## Plasmodium falciparum Uncharacterized protein (PF3D7_0419500) [Q8I1P2]

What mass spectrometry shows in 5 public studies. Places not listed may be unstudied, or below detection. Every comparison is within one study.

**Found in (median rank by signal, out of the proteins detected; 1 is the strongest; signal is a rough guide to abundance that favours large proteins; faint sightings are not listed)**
- cultured cells (Plasmodium falciparum with Homo sapiens) | rank 1100 of 2600 (1 study)
- cultured cells | rank 1400 of 3800 (2 studies, 1200 to 1600)
- asexual blood stage (Plasmodium falciparum with Homo sapiens) | rank 1800 of 5900 (1 study)
- gametocytes | rank 1700 of 4300 (1 study)

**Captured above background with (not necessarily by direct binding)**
- rapalog vs no rapalog (C-terminal miniTurbo), in streptavidin pull-downs from asynchronous blood-stage Plasmodium falciparum parasites with endogenously tagged AP1 mu subunit and C-terminally fused miniTurbo: 7.5-fold (n=2)
- rapalog vs no rapalog (N-terminal miniTurbo), in streptavidin pull-downs from asynchronous blood-stage Plasmodium falciparum parasites with endogenously tagged AP1 mu subunit and N-terminally fused miniTurbo: 11-fold (n=2)
- rapalog vs no rapalog (C-terminal miniTurbo), in streptavidin pull-downs from asynchronous blood-stage Plasmodium falciparum parasites with endogenously tagged AP4 mu subunit and C-terminally fused miniTurbo: 3.3-fold (n=2)
- rapalog vs no rapalog (N-terminal miniTurbo), in streptavidin pull-downs from asynchronous blood-stage Plasmodium falciparum parasites with endogenously tagged AP4 mu subunit and N-terminally fused miniTurbo: 3.7-fold (n=2)